# Cer 17:1;O2/26:0

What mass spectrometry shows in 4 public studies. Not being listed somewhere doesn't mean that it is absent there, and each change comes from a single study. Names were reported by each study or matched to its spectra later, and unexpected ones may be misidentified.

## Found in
ear skin (Mus musculus); 2 studies
skeletal muscle (Danio rerio); 1 study
whole body (Haemonchus contortus); 1 study
eye (Mus musculus); 1 study
feces (Mus musculus); 1 study

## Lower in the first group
Spade vs wild type at 8 weeks [ear skin of mice at 8 weeks of age]: 1.9× (n=4)
Spade vs wild type at 10 weeks [ear skin of mice at 10 weeks of age]: 5.3× (n=3)